Title: GDSL esterase/lipase At3g14220 (At3g14220), Arabidopsis thaliana [Q9LJP2]

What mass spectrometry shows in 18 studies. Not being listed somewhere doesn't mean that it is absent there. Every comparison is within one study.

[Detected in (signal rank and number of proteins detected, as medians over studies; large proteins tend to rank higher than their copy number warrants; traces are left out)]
* shoot; no. 750 of 5300 (2 studies, 290 to 1200)
* seed; no. 2500 of 7800 (1 study)
* seedling (Arabidopsis thaliana with Actinacidiphila bryophytorum); no. 1500 of 2400 (1 study)
* seedling; no. 2300 of 4900 (8 studies, middle half 2000 to 2800)
* seedling (Arabidopsis thaliana with Actinacidiphila cocklensis); no. 1600 of 2400 (1 study)
* root; no. 3100 of 5700 (4 studies, 1600 to 3600)

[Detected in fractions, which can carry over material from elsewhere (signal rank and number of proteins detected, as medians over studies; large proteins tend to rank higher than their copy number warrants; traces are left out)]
* root, plasma membrane; no. 510 of 4800 (1 study)

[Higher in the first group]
* 48 h vs 26 h after imbibition — seeds of Arabidopsis thaliana Col-0 — 5.6x (n=3)
* imbibed (48 h) vs after-ripened seeds, monosomal fraction — seeds of Arabidopsis thaliana accession Col-0 — 8.3x (n=3)
* imbibed (48 h) vs after-ripened seeds, monosomal fraction — seeds of Arabidopsis thaliana accession Cvi-0 — 3.5x (n=3)
* 150 mM NaCl for 2 days vs untreated, in Col-0 — seedlings of Arabidopsis thaliana Col-0 — 2.2x (n=3)
* lincomycin vs untreated, in Col-0 — 6-day-old Arabidopsis thaliana Col-0 seedlings — 5.2x (n=3)
* lincomycin vs untreated, in gun1-102 mutant — 6-day-old Arabidopsis thaliana gun1-102 mutant seedlings — 4.8x (n=3)

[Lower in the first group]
* Cvi-0 vs Col-0, imbibed seeds, monosomal fraction — seeds of Arabidopsis thaliana accession Cvi-0 vs seeds of Arabidopsis thaliana accession Col-0 — 2.6x (n=3)
* Cvi-0 vs Col-0, imbibed seeds, polysomal fraction — seeds of Arabidopsis thaliana accession Cvi-0 vs seeds of Arabidopsis thaliana accession Col-0 — 3.1x (n=3)
* 96 h white light vs 0 h (etiolated) — whole seedlings of Arabidopsis thaliana Col-0 grown 3 days in the dark — 2.5x (n=3)